Title: Sus scrofa PHKA2, phosphorylase kinase regulatory subunit alpha 2

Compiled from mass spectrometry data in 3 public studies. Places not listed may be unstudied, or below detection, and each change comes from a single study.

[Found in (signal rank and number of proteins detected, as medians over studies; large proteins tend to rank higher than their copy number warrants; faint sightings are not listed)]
- longissimus dorsi muscle  no. 1100 of 5100 (1 study)
- pituitary gland  no. 3000 of 6400 (1 study)
- liver  no. 2900 of 5600 (1 study)

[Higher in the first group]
- 6 months vs 0 months old, large-body Lijiang pigs, in longissimus dorsi muscle of large-body Lijiang pigs: 5.2x (n=3)
- 6 months vs 0 months old, small-body Lijiang pigs, in longissimus dorsi muscle of small-body Lijiang pigs: 4.5x (n=3)